Uncharacterized protein (C48E7.1) in Caenorhabditis elegans

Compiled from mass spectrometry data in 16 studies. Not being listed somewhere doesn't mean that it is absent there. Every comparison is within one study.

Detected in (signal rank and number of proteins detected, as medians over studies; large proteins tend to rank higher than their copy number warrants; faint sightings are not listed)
  whole body: rank 1100 of 5100 (4 studies, 540 to 1600)
  whole organism: rank 1500 of 4500 (5 studies, 340 to 1800)
  dauer larva: rank 1300 of 3100 (1 study)
  larva: rank 1400 of 3300 (1 study)
  young adult: rank 1900 of 5400 (1 study)
  whole animal: rank 2300 of 5500 (2 studies, 2100 to 2500)

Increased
  adult day 10 vs adult day 1, in single whole adult Caenorhabditis elegans worms: 1.5× (n=10)
  mobility class C vs mobility class B, in single whole aged Caenorhabditis elegans worms: 1.6× (n=10)

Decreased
  added Sip1 vs no added chaperone, in soluble fraction of lysate from non-synchronized hsp-17 deletion Caenorhabditis elegans heated at 37 °C: 1.6× (n=4)

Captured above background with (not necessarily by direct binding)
  SUTU-7::TurboID pull-down in maco-1 mutant vs SEC-61.B TurboID control, in streptavidin pull-downs of biotinylated proteins from whole L4/young adult Caenorhabditis elegans MP3 strain: 2.2× (n=3)